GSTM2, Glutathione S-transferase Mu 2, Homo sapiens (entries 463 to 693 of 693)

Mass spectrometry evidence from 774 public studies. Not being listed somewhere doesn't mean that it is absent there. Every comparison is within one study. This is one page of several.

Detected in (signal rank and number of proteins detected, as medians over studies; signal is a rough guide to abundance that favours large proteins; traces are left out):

• D283 Med cells; no. 6500 of 9600 (1 study)
• MDA-MB-468 cells; no. 7200 of 11000 (1 study)

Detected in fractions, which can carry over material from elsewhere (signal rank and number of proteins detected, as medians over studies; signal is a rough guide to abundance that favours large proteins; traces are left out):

• spinal cord, synaptoneurosomes; no. 280 of 5500 (1 study)
• retina, extracellular vesicles; no. 150 of 1300 (1 study)
• retina, lysis buffer extract; no. 310 of 4400 (1 study)
• frontal cortex, aggregate-depleted supernatant; no. 190 of 1500 (1 study)
• angular gyrus, Sarkosyl-soluble fraction; no. 350 of 4000 (1 study)
• fibroblasts, cytosol; no. 440 of 6100 (1 study)
• fibroblasts, cytosol (Homo sapiens with Murine respirovirus); no. 450 of 5900 (1 study)
• prefrontal cortex, large extracellular vesicles; no. 230 of 1100 (1 study)
• brain, total lysate; no. 230 of 1100 (1 study)
• retina, RIPA buffer extract; no. 500 of 4600 (1 study)
• urine, extracellular vesicles; no. 370 of 2200 (4 studies, 89 to 810)
• aorta, whole extract; no. 360 of 2000 (1 study)
• neuroblastoma xenograft, plasma membrane; no. 580 of 4200 (1 study)
• engineered vascular tissue, soluble extract; no. 900 of 8100 (1 study)
• breast adipose tissue, extracellular vesicles; no. 480 of 2300 (1 study)
• fetal cortex cerebroids, cellular CHAPS-soluble fraction; no. 540 of 2700 (1 study)
• stomach, ultrafiltrate below 10 kDa; no. 440 of 1700 (1 study)
• iPSC-derived cortical neurons, insoluble fraction; no. 630 of 3200 (1 study)
• kidney organoids, extracellular matrix; no. 670 of 3500 (1 study)
• substantia nigra, neuromelanin granules; no. 480 of 1800 (1 study)
• virions (Human betaherpesvirus 5 with Homo sapiens); no. 610 of 2800 (1 study)
• LAPC-4 cells, extracellular vesicles; no. 880 of 5600 (1 study)
• amniotic fluid, extracellular vesicles; no. 750 of 4100 (2 studies, 690 to 800)
• Expi293F cells, extracellular vesicles; no. 690 of 2900 (1 study)
• seminal plasma, extracellular vesicles; no. 620 of 2200 (1 study)
• fetal cortex cerebroids, soluble ECM fraction; no. 720 of 2800 (1 study)
• hippocampus, lysis buffer extract; no. 1000 of 4300 (1 study)
• kidney organoids, cellular fraction; no. 990 of 4100 (1 study)
• white matter, extracellular vesicles; no. 980 of 3500 (1 study)
• HEK293F cells, cytoplasm; no. 1300 of 5700 (1 study)
• IMR-90 cells, soluble fraction; no. 1400 of 7100 (1 study)
• angular gyrus, sarkosyl-insoluble fraction; no. 1800 of 7500 (1 study)
• engineered vascular tissue, ECM-enriched extract (guanidine); no. 2300 of 7800 (1 study)

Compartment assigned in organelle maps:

• cytosol; HEK293 cells, SGBS adipocytes, SGBS preadipocytes, iNeurons
• dense cytosol; MRC-5 cells

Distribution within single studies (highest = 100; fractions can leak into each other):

• bone cancer cell lines 100, central nervous system cancer cell lines 31, skin cancer cell lines 20, autonomic ganglia cancer cell lines 17, down to biliary tract cancer cell lines 3
• T47D cells 100, HCC38 cells 52, CAL-51 cells 29, MDA-MB-157 cells 25, down to HCC1419 cells 14
• MDA-MB-231 cells 100, BT-549 cells 31, HCC1937 cells 21, MDA-MB-453 cells 18, down to MDA-MB-468 cells 15
• foreskin fibroblasts 100, embryoid bodies 38, induced pluripotent stem cells 25
• RKO cells 100, induced pluripotent stem cells 27, HT-29 cells 9
• embryoid bodies 100, foreskin fibroblasts 97, embryonic stem cells 47
• foreskin fibroblasts 100, embryoid bodies 61, embryonic stem cells 38
• MDA-MB-415 cells 100, T47D cells 34, HCC1937 cells 33, BT-20 cells 4
• SET-2 cells 100, ME-1 cells 91, RS4;11 cells 45, NB4 cells 30, down to SIG-M5 cells 5
• G-361 cells 100, A375 cells 45, SK-MEL-3 cells 42, RPMI-7951 cells 38, down to SH-4 cells 6
• KARPAS-45 cells 100, RPMI-8402 cells 93, COG-LL-355h cells 84, MOLT-3 cells 75, down to MOLT-16 cells 8
• COR-L24 cells 100, TT cells 18
• foreskin fibroblasts 100, embryonic stem cells 30, 2102Ep cells 22
• adipocytes 100, white adipose tissue 45, stromal vascular fraction 19
• HEK293T cells 100, RPE1 cells 39, U2OS cells 4, HCT116 cells 2
• SNU-182 cells 100, Huh7 cells 78, SNU-387 cells 75, HuH-1 cells 68, down to HLF cells 12
• PANC-1 cells 100, MIA PaCa-2 cells 8, HPAC cells 2
• SNU-182 cells 100, Huh7 cells 78, SNU-387 cells 75, HuH-1 cells 69, down to HLF cells 12
• NCI-H1437 cells culture medium 100, NCI-H23 cells culture medium 11, NCI-H1975 cells culture medium 2
• pancreatic stellate cells 100, PANC-1 and stellate cell co-culture 44, PANC-1 cells 25
• KURAMOCHI cells 100, OVSAHO cells 26, CaOV3 cells 26, A2780 cells 19, down to ES-2 cells 5
• fractions of neural stem cells: cytosol 100, whole 88, nucleus 48
• MOLM-16 cells 100, NOMO-1 cells 37, K562 cells 25
• fractions of aorta: whole extract 100, anion exchange late peak 26, heparin cation exchange peak 14

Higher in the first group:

• 6 Gy irradiation (48 h) vs untreated, in PBRM1 knockout cells, in human 1BR3-hTERT immortalized fibroblasts: 1.6× (n=2)
• 22Rv1 prostate cancer cells vs benign RWPE-1 cells, both in MEM, in human 22Rv1 prostate cancer cells vs human RWPE-1 benign prostate epithelial cells: quantified only in 22Rv1 (n=3)
• day 25 vs day 0 of differentiation, in human cerebral organoids derived from stem cells: 1.7× (n=4)
• day 43 vs day 0 of differentiation, in human cerebral organoids derived from stem cells: 1.9× (n=4)
• day 70 vs day 0 of differentiation, in human cerebral organoids derived from stem cells: 2.1× (n=4)
• day 120 vs day 0 of differentiation, in human cerebral organoids derived from stem cells: 2.5× (n=4)
• subarachnoid hemorrhage vs control, in cerebrospinal fluid from human patients: 1.6× (n=4)
• cortical organoids (IDMA medium) vs undifferentiated iPSCs, in 10-week cortical organoids differentiated from human induced pluripotent stem cells vs human induced pluripotent stem cells (UCLiOO017-A-1 line): 7× (n=3)
• cortical organoids (BrainPhys medium) vs undifferentiated iPSCs, in 10-week cortical organoids differentiated from human induced pluripotent stem cells vs human induced pluripotent stem cells (UCLiOO017-A-1 line): 8.6× (n=3)
• LIN28B siRNA vs non-targeting control siRNA, in human Daoy medulloblastoma cells: 1.7× (n=3)
• 14 days of differentiation (PBS) vs undifferentiated, in human neural stem cells differentiated in culture for 14 days vs human neural stem cells in culture: 1.7× (n=3)
• 30 days of differentiation vs undifferentiated stem cells, in human neocortex-derived neuroepithelial stem cell cultures: 2.1× (n=3)
• 60 days of differentiation vs undifferentiated stem cells, in human neocortex-derived neuroepithelial stem cell cultures: 2.1× (n=3)
• 90 days of differentiation vs undifferentiated stem cells, in human neocortex-derived neuroepithelial stem cell cultures: 3.5× (n=3)
• rosiglitazone vs solvent control, in adipocytes differentiated in culture from stromal vascular fraction cells of human subcutaneous adipose tissue: 1.9× (n=7)
• embryoid bodies vs iPSCs, in embryoid bodies differentiated from human hi12 iPSCs vs human hi12 induced pluripotent stem cells: 1.5× (n=3)
• embryoid body differentiation vs undifferentiated stem cells, in embryoid bodies differentiated from human H9 embryonic stem cells vs human H9 embryonic stem cells: 2.1× (n=3)
• embryoid body differentiation vs undifferentiated stem cells, in embryoid bodies differentiated from human HS980 embryonic stem cells vs human HS980 embryonic stem cells: 1.5× (n=3)
• UVA irradiation (7 days) vs unirradiated, in primary normal human epidermal keratinocytes (NHEK) expanded in culture: quantified only in UVA 7 d (n=3)
• 5 µM DDI199 (48 h) vs untreated, in patient-derived GNS166 glioma stem cells: 2.5× (n=3)
• 5 µM FRB44 vs untreated, in patient-derived GNS166 glioma stem cells cultured as adherent neural stem cell cultures: 1.6× (n=4)
• 5 µM FRB56 vs untreated, in patient-derived GNS166 glioma stem cells cultured as adherent neural stem cell cultures: 1.7× (n=4)
• E326K GCase overexpression vs empty vector, in human Flp-In T-REx HEK293 cells inducibly expressing V5-FLAG-tagged GCase or empty vector: 5.4× (n=2)
• L444P GCase overexpression vs empty vector, in human Flp-In T-REx HEK293 cells inducibly expressing V5-FLAG-tagged GCase or empty vector: 3.1× (n=2)
• chronic heat stress 39 °C for 4 days vs 37 °C, Hsp90α knockout, in human HEK293T cells: 1.7× (n=3)
• chronic heat stress 39 °C for 4 days vs 37 °C, Hsp90β knockout, in human HEK293T cells: 1.7× (n=3)
• MG132 vs DMSO in cysteine-free medium, in human HEK293T cells: 2× (n=4)
• MLN4924 vs DMSO in cysteine-free medium, in human HEK293T cells: 1.7× (n=4)
• HNF4A DNA-binding domain deletion vs wild type, at day 9, in hepatic progenitor cells (day 9 of differentiation) derived from human embryonic stem cells: 1.7× (n=4)
• HNF4A DNA-binding domain deletion vs wild type, at day 16, in immature hepatocytes (day 16 of differentiation) derived from human embryonic stem cells: 2× (n=4)
• ionizing radiation-induced senescence vs proliferating cells, in human hTERT RPE-1 retinal pigment epithelial cells: 2.1× (n=4)
• replicative senescent vs proliferative, both ATP-supplemented, in NP-40-soluble fraction of human IMR90 lung fibroblasts: 1.6× (n=4)
• Inflachromene (5 days) vs untreated, in proliferative early-passage human IMR90 lung fibroblasts: 2.4× (n=3)
• serum starvation (0.01% FBS, 1 day) vs complete medium, in proliferative early-passage human IMR90 lung fibroblasts: 2.1× (n=3)
• induced hepatocytes vs iPSCs, both control, in induced hepatocytes differentiated from human iPSCs in culture vs human induced pluripotent stem cells: 2× (n=5)
• Ngn2-induced neurons (18 days) vs hiPSCs, in human hiPSC-derived Ngn2-induced neurons vs human hiPSCs: 21× (n=2)
• day 2 vs day 0 of neuronal differentiation, in H9 human embryonic stem cells differentiating into induced neurons by NGN2 induction: 2.3× (n=2)
• day 4 vs day 0 of neuronal differentiation, in H9 human embryonic stem cells differentiating into induced neurons by NGN2 induction: 3.6× (n=2)
• day 6 vs day 0 of neuronal differentiation, in H9 human embryonic stem cells differentiating into induced neurons by NGN2 induction: 4.2× (n=2)
• day 8 vs day 0 of neuronal differentiation, in H9 human embryonic stem cells differentiating into induced neurons by NGN2 induction: 5.5× (n=2); this study has 2 more such comparisons
• 9 days of differentiation vs undifferentiated iPSCs, in human iPSC-derived NGN2-induced glial-free excitatory neurons (igNeurons) differentiated from iPSCs: 6.6× (n=3)
• day 40 neurons vs undifferentiated iPSCs, in human iPSC-derived NGN2-induced glial-free excitatory neurons (igNeurons) differentiated from iPSCs: 7.1× (n=3)
• day 7 of neuronal induction vs undifferentiated iPSCs, in human iPSC-derived cells carrying doxycycline-inducible NGN2, cultured feeder-free: 5.4× (n=3)
• day 14 of neuronal induction vs undifferentiated iPSCs, in human iPSC-derived cells carrying doxycycline-inducible NGN2, cultured feeder-free: 6.6× (n=3)
• day 60 vs day 5 of maturation, wild type, in human iPSC-derived cardiomyocytes: 23× (n=3)
• day 60 vs day 5 of maturation, cTnC D65A mutant, in human iPSC-derived cardiomyocytes: 7.9× (n=3)
• passage 0 vs day 17 of differentiation, in human induced pluripotent stem cells differentiated into keratinocytes in culture: 2.2× (n=5)
• day 3 of neuronal differentiation vs undifferentiated iPSCs, in human KOLF2.1J iPSCs differentiated into neurons in culture: 2.5× (n=5)
• day 7 of neuronal differentiation vs undifferentiated iPSCs, in human KOLF2.1J iPSCs differentiated into neurons in culture: 5× (n=5)
• day 10 of neuronal differentiation vs undifferentiated iPSCs, in human KOLF2.1J iPSCs differentiated into neurons in culture: 8× (n=5)
• day 14 of neuronal differentiation vs undifferentiated iPSCs, in human KOLF2.1J iPSCs differentiated into neurons in culture: 8.3× (n=5); this study has 2 more such comparisons
• day 3 vs day 0 of doxycycline-induced NGN3 differentiation, in human NGN3-inducible iPSC-derived neurons (NGN3m line) differentiated in culture: 1.7× (n=3)
• day 5 vs day 0 of doxycycline-induced NGN3 differentiation, in human NGN3-inducible iPSC-derived neurons (NGN3m line) differentiated in culture: 2.1× (n=3)
• day 34 vs day 22 of differentiation, in kidney organoids differentiated from human induced pluripotent stem cells: 2× (n=3)
• differentiation day 2 (48 h) vs proliferating myoblasts (day -1), in immortalized human KM155C25 skeletal muscle satellite cells: 1.5× (n=3)
• differentiation day 3 (72 h) vs proliferating myoblasts (day -1), in immortalized human KM155C25 skeletal muscle satellite cells: 1.6× (n=3)
• differentiation day 4 (96 h) vs proliferating myoblasts (day -1), in immortalized human KM155C25 skeletal muscle satellite cells: 1.6× (n=3)
• day 15 of differentiation vs day 0, wild type, in human LUHMES cells differentiated towards neurons in culture: 4.1× (n=3)
• squamous cell carcinoma vs adenocarcinoma, in primary non-small cell lung tumours from patients: 2.3× (n=24)
• CD44 siRNA knockdown vs control, in human MDA-MB-231 breast cancer cells: 1.3× (n=3)
• palbociclib (7 days) vs DMSO, in serum-containing medium, in human MDA-MB-231 breast cancer cells: 1.5× (n=2)
• palbociclib (7 days) vs DMSO, serum-free medium for the last 24 h, in human MDA-MB-231 breast cancer cells: 1.5× (n=3)
• doxycycline-induced CTTN knockdown vs uninduced, in Mel-167 circulating melanoma tumor cell line with doxycycline-inducible CTTN shRNA: 1.6× (n=3)
• crenolanib plus HPI-1 combination vs DMSO control, in human MOLM-14 acute myeloid leukemia cells: 1.4× (n=3)
• ONECUT2 induction with doxycycline vs uninduced, in human NCI-H510 small cell lung cancer cells with doxycycline-inducible ONECUT2: 2.3× (n=4)
• day 21 neural stem cells vs day 0 iPSCs, in 3D neural stem cell spheroids derived from human SBAD2 iPSCs by neural induction vs human SBAD2 induced pluripotent stem cells: quantified only in D21 control (n=5)
• DOT1L inhibitor plus EZH2 inhibitor vs DMSO, in human OCI-Ly18 diffuse large B cell lymphoma cells: 2.2× (n=4)
• DOT1L inhibitor plus EZH2 inhibitor vs DMSO, in human OCI-Ly8 diffuse large B cell lymphoma cells: 2.6× (n=4)
• RMC-7977 (24 h) vs DMSO, in human PANC-1 pancreatic cancer cells: 1.6× (n=3)
• RMC-7977 (168 h) vs DMSO, in human PANC-1 pancreatic cancer cells: 3.3× (n=3)
• PC3 prostate cancer cells vs benign RWPE-1 cells, both in MEM, in human PC3 prostate cancer cells vs human RWPE-1 benign prostate epithelial cells: quantified only in PC3 (n=3)
• STAU1 knockdown vs control, in human RD embryonal rhabdomyosarcoma cells: 3.9× (n=3)
• day 3 vs day 0 of neuronal induction, 2D culture, in human ReNcell neural stem cells differentiated into neurons: 2.9× (n=2)
• day 8 vs day 0 of neuronal induction, 2D culture, in human ReNcell neural stem cells differentiated into neurons: 4.9× (n=2)
• day 18 vs day 0 of neuronal induction, 2D culture, in human ReNcell neural stem cells differentiated into neurons: 6.4× (n=2)
• day 3 vs day 0 of neuronal induction, 3D culture, in human ReNcell neural stem cells differentiated into neurons: 2.2× (n=2); this study has 2 more such comparisons
• palbociclib alone (enlarged) vs palbociclib plus Torin1 for 6 days, in human RPE1 cells arrested in G1 with palbociclib: 1.5× (n=3)
• 10 µM TBBPS vs DMSO (8 days), in in vitro differentiated human SGBS adipocytes: 1.6× (n=4)
• differentiated vs undifferentiated, wild type, in human SH-SY5Y neuroblastoma cells: 1.5× (n=3)
• FT671 vs DMSO, undifferentiated, in human SH-SY5Y neuroblastoma cells: 1.8× (n=3)
• differentiation for 10 days vs undifferentiated, wild type, in human SH-SY5Y neuroblastoma cells: 1.9× (n=3)
• synovial sarcoma vs undifferentiated pleomorphic sarcoma, in formalin-fixed paraffin-embedded soft tissue sarcoma tumours from patients: 1.8× (n=8)
• 4 days vs 0 min of differentiation, in human pluripotent stem cells differentiating into cerebral organoids: 1.4× (n=4)
• 8 days vs 0 min of differentiation, in human pluripotent stem cells differentiating into cerebral organoids: 2.5× (n=4)
• semantic dementia vs non-demented controls, in laser-microdissected grey matter of temporal cortex from human post-mortem brain: 2.5× (n=22)
• early-onset Alzheimer's disease vs age-matched cognitively unimpaired younger controls, in post-mortem middle temporal lobe grey matter from human donors: 1.7× (n=11)
• 2% DMSO vs N2B27 medium without DMSO, in human naive pluripotent stem cells differentiated in 2D culture toward trophectoderm: 1.5×
• temozolomide for 6 days vs untreated, in human U251 glioblastoma cells under continuous temozolomide treatment: 1.6× (n=5)
• temozolomide for 10 days vs untreated, in human U251 glioblastoma cells under continuous temozolomide treatment: 1.6× (n=5)
• temozolomide for 13 days vs untreated, in human U251 glioblastoma cells under continuous temozolomide treatment: 1.8× (n=5)
• reconditioning with whole blood vs decellularized, in tissue-engineered human veins: 3.3× (n=15)
• TA shRNA knockdown vs no knockdown, both with doxycycline for 9 days, in human WaGa Merkel cell carcinoma cells: 2× (n=3)
• TA shRNA knockdown vs wild type (10 days), in human WaGa Merkel cell carcinoma cells: 1.9× (n=3)
• MS chronic inactive lesion vs control white matter, in laser-microdissected formalin-fixed post-mortem human brain tissue: 3.4× (n=3)

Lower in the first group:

• dBET6-resistant vs parental, in human A1847 ovarian cancer cells: 3.7× (n=4)
• doxycycline-induced EWSR1-FLI1 knockdown vs untreated, in human A673 Ewing sarcoma cells with doxycycline-inducible EWSR1-FLI1 shRNA: 1.5× (n=3)
• term vs second trimester gestation, in extracellular vesicles isolated from human amniotic fluid: 2.3× (n=6)
• osteogenic induction for 14 days vs growth medium (day 0), mock control cells, in human ASC/TERT1 adipose-derived mesenchymal stem cells carrying an empty vector: 1.6× (n=3)
• EBV infection (4 days) vs uninfected, in primary B cells isolated from human peripheral blood and cultured: 3.4× (n=3)
• primary colorectal cancer tumour vs normal colon tissue, in formalin-fixed paraffin-embedded tissue from colorectal cancer patients: 2.6× (n=16)
• colorectal cancer tumor vs adjacent normal tissue, in colon tissue from colorectal cancer patients: 2.7× (n=45)
• colorectal adenocarcinoma vs matched benign colonic mucosa, in colorectal adenocarcinoma tissue of colorectal cancer patients vs colonic mucosa of colorectal cancer patients: 3.1× (n=15)
• neoplastic parenchyma vs histologically healthy acinar parenchyma, in microdissected parenchymal regions of pancreas from pancreatic ductal adenocarcinoma patients: 3.9× (n=9)
• TM9SF2 knockdown vs non-targeting shRNA control, in human H460 lung cancer cells: 1.6× (n=3)
• non-peripartum cardiomyopathy vs healthy donors, in left ventricular myocardium of adult women: 1.4× (n=4)
• HCMV infection (72 h) vs mock, in wild-type cells, in human HFF-1 foreskin fibroblasts: 2.1× (n=4)
• HCMV infection (72 h) vs mock, in ZAP knockout cells, in human HFF-1 foreskin fibroblasts: 1.8× (n=4)
• MG132 (from 2 h after infection) vs no MG132, in vaccinia virus infection at 12 h, in human HFFF-TERT fibroblasts: 1.4× (n=3)
• iPSC 201B7 vs parental dermal fibroblasts, in human induced pluripotent stem cells 201B7 vs human dermal fibroblasts HDF1388 in culture: 7.9× (n=3)
• aneurysm tissue without thrombus vs control aorta, in infrarenal abdominal aorta tissue from human adults: 3.5× (n=5)
• lesional vs non-lesional skin of psoriasis patients, in laser-microdissected inner epidermis (excluding stratum corneum) of human skin biopsies: 1.9× (n=8)
• lesional psoriasis skin vs healthy control skin, in laser-microdissected inner epidermis (excluding stratum corneum) of human skin biopsies: 2.4× (n=8)
• day 7 of differentiation vs day 0 iPSCs, in human Ff-I01 iPSCs differentiated into hepatocyte-like cells in 2D culture: 2× (n=3)
• day 9 of differentiation vs day 0 iPSCs, in human Ff-I01 iPSCs differentiated into hepatocyte-like cells in 2D culture: 1.5× (n=3)
• day 11 of differentiation vs day 0 iPSCs, in human Ff-I01 iPSCs differentiated into hepatocyte-like cells in 2D culture: 2.1× (n=3)
• day 13 of differentiation vs day 0 iPSCs, in human Ff-I01 iPSCs differentiated into hepatocyte-like cells in 2D culture: 2.4× (n=3)
• day 17 of differentiation vs day 0 iPSCs, in human Ff-I01 iPSCs differentiated into hepatocyte-like cells in 2D culture: 3.6× (n=2)
• basal-out suspension culture vs Matrigel culture, both in differentiation medium for 6 days, in human jejunal enteroids derived from adult stem cells: 3× (n=4)
• chronic BRAF-inhibitor resistant vs parental, both DMSO-treated, in human K029A melanoma cells: 4.9× (n=3)
• hepatocellular carcinoma tumor vs adjacent non-tumor tissue, in liver tissue from patients with hepatocellular carcinoma: 2.7× (n=124)
• 3T3-L1A-derived extracellular vesicles (2 µg/ml, 48 h) vs untreated, in human MCF-7 breast cancer cells: 2.9× (n=9)
• pancreatic ductal adenocarcinoma vs normal, in formalin-fixed paraffin-embedded pancreas tissue from people: 3.5× (n=9)
• long-term zinc treatment vs untreated, in human PC-3 prostate cancer cells: 1.9× (n=3)
• signet ring carcinoma cells vs non-cancerous epithelial cells, in laser-microdissected cells from formalin-fixed prostate tissue of a patient with signet ring cell carcinoma: 3.9× (n=3)
• 48 h after enzymatic dissociation vs undissociated monolayer, in human induced pluripotent stem cell-derived retinal pigment epithelium monolayers: 1.8× (n=3)
• HFrEF with right ventricular dysfunction vs non-failing donor hearts, in right ventricular myocardium of human hearts: 1.6× (n=10)
• enlarged cells vs contact-inhibited cells, both in palbociclib for 6 days, in human RPE1 cells arrested in G1 with palbociclib: 1.3× (n=3)
• retinoic acid then retinoic acid plus TPA in 10% FBS for 6 days vs undifferentiated, in human SH-SY5Y neuroblastoma cells: 1.5× (n=3)
• 2 days after wounding vs 1 day after wounding, in full-thickness skin biopsies from leg wounds of healthy older adults: 1.3× (n=14)
• 7 days after wounding vs 1 day after wounding, in full-thickness skin biopsies from leg wounds of healthy older adults: 1.6× (n=14)
• TNF plus cycloheximide (24 h) vs before treatment, in culture supernatant of human THP-1 cells: 2.5× (n=4)
• 10 µM ALGERNON (72 h) vs untreated, in human U251 glioblastoma cells: 1.5× (n=3)
• TBXT-inhibiting DARPin D4 vs control DARPin E3_5, both with IGFBP3 knockout, in human UM-Chor1 chordoma cells expressing Cas9: quantified only in IGFBP3 KO (n=3)

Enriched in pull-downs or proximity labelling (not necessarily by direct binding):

• alkyne probe ABP816 pull-down vs DMSO, in streptavidin pull-downs of probe-labelled HEK293 cell lysate: quantified only in Probe ABP816 (n=3)
• NUDT5-3xFlag pull-down vs untagged control pull-down, in anti-FLAG pull-downs from human HEK293T cells: 2.3× (n=3, technical repeats)

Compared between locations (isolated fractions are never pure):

• embryonal carcinoma cells vs foreskin fibroblasts, in Homo sapiens: 4.2× lower (n=3)
• primary adipocytes vs stromal vascular fraction, in Homo sapiens: 5.3× higher (n=7)
• anion exchange late peak vs protein extract, in guanidine-HCl extracts of thoracic aortic aneurysm tissue from patients: 3.3× lower (n=4)
• heparin cation exchange peak vs protein extract, in guanidine-HCl extracts of thoracic aortic aneurysm tissue from patients: 5.8× lower (n=4)
• density fraction 4 (endo-lysosomal-enriched EVs) vs fraction 1 (plasma membrane-enriched EVs), in extracellular vesicles isolated by density gradient from postmortem brain tissue of individuals with Alzheimer's disease: 1.6× lower (n=8)
• density fraction 8 vs fraction 1, in extracellular vesicles isolated by density gradient from postmortem brain tissue of individuals with Alzheimer's disease: 2.6× lower (n=5)
• cancer-associated fibroblasts vs cancer cell lines, in Homo sapiens: 48× higher (n=3)
• nucleus vs cytosol, resting cells, in Homo sapiens CD4+ T cells: 4.8× lower (n=3)
• membrane/organelle fraction vs cytosol, resting cells, in Homo sapiens CD4+ T cells: 4.4× lower (n=3)
• isolated cerebral vessels vs bulk cortical tissue, in cortical brain tissue of healthy adult humans: 2.7× lower (n=4)
• embryonic stem cells vs foreskin fibroblasts, in Homo sapiens: 3× lower (n=3)
• fibroblasts vs iPSCs, in Homo sapiens: 4× higher (n=3)
• foreskin fibroblasts vs H9 embryonic stem cells, in Homo sapiens: 2.1× higher (n=3)
• foreskin fibroblasts vs HS980 embryonic stem cells, in Homo sapiens: 2.4× higher (n=3)
• nuclear vs cytoplasmic fraction, mock-infected, in Homo sapiens foreskin fibroblasts: 12× lower (n=3)
• immortalized HCMEC/D3 cells vs primary HBMVEC, in Homo sapiens: 1.8× higher (n=3)
• nuclear fraction vs cytoplasmic fraction, in Homo sapiens HEK293F cells: quantified only in cytoplasm input (n=4)
• hiPS cells vs HEK293 cells, both carrying inducible KRAB-dCas9, in Homo sapiens: 9.7× lower (n=3)
• neurites vs somata, wild-type ZNF804A, in Homo sapiens iPSC-derived cortical neurons: 1.6× higher (n=5)
• 100,000 g pellet vs 10,000 g pellet, in extracellular vesicles from conditioned medium of human Jurkat cells: 2.3× lower (n=3)
• KURAMOCHI vs OVSAHO cells, in Homo sapiens: 3.7× higher (n=6)
• KURAMOCHI vs NIHOVCAR3 cells, in Homo sapiens: 7.1× higher (n=6)
• KURAMOCHI vs CAOV3 cells, in Homo sapiens: 3.8× higher (n=6)
• low-density vs normal-density neutrophils, both after surgery, in Homo sapiens: 11× higher (n=4)
• nucleus vs whole cell input, in human neural stem cells: 1.7× lower (n=4)
• nucleus vs cytosol, in human neural stem cells: 2.1× lower (n=4)
• hSYN1::dTomato+ neurons vs SOX2::EGFP+ progenitors at day 40, in Homo sapiens: 1.6× lower (n=3)
• hSYN1::dTomato+ neurons vs SOX2::EGFP+ progenitors at day 90, in Homo sapiens: 1.3× lower (n=3)
• ductal organoids vs exocrine tissue, in Homo sapiens: 3.7× lower (n=2)
• large EVs vs small EVs, both from non-demented controls, in Homo sapiens prefrontal cortex: 2.3× higher (n=3, technical repeats)
• regulatory T cells vs conventional CD4+ T cells, in Homo sapiens: 1.5× lower (n=3)
• RKO cells vs iPSCs, in Homo sapiens: 3.7× higher (n=3)
• fibroblast-like synoviocytes vs mesenchymal stromal cells, in Homo sapiens: 4.1× higher (n=5)
• extracellular vesicles vs whole cell lysate, in Homo sapiens trophectoderm stem cells: 2.4× higher (n=6)
• whole adipose tissue vs stromal vascular fraction, in Homo sapiens: 1.9× higher (n=7)